== PF3D7_0904500 Prefoldin subunit 4 in Plasmodium falciparum ==

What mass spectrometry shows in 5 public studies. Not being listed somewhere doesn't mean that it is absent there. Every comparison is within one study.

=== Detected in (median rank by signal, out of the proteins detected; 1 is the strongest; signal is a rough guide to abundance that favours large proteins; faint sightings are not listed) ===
stage V gametocytes | rank 440 of 2300 (1 study)
cultured cells | rank 930 of 3800 (2 studies, 390 to 1500)
asexual blood stage (Plasmodium falciparum with Homo sapiens) | rank 1400 of 5900 (1 study)
cultured cells (Plasmodium falciparum with Homo sapiens) | rank 1200 of 2600 (1 study)
gametocytes | rank 2800 of 4700 (1 study)